## PAOX – Amino_oxidase domain-containing protein in Gallus gallus [F1NJV1]

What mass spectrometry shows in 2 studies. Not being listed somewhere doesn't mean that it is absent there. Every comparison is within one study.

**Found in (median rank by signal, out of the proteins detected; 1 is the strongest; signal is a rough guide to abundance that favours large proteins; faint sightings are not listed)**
- liver [#1500 of 5300 (1 study)]

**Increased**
- chondrogenic micromass cultures from chicken embryonic limb bud chondroprogenitor cells; day 15 vs day 1 of chondrogenic culture: 1.9-fold (n=3)
- chondrogenic micromass cultures from chicken embryonic limb bud chondroprogenitor cells; day 6 vs day 1 of chondrogenic culture: 2-fold (n=3)